**crygm6 (Crystallin, gamma M6), Danio rerio [Q5XTN4]**

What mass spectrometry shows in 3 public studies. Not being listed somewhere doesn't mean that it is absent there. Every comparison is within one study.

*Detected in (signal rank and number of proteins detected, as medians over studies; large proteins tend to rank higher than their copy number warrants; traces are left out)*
  eye [#23 of 1700 (2 studies)]

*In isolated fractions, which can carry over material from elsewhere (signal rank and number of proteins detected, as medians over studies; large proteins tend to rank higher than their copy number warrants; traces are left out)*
  lens, cortex [#5 of 1600 (1 study)]
  lens, nucleus [#9 of 1500 (1 study)]